== PF3D7_1025200 ATP synthase mitochondrial F1 complex assembly factor 2, putative in Plasmodium falciparum ==

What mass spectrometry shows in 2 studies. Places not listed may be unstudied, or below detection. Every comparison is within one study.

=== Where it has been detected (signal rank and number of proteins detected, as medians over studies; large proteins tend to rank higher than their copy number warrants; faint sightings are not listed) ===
  cultured cells — no. 2100 of 4100 (1 study)
  gametocytes — no. 2700 of 4300 (1 study)
  asexual blood stage (Plasmodium falciparum with Homo sapiens) — no. 3700 of 5900 (1 study)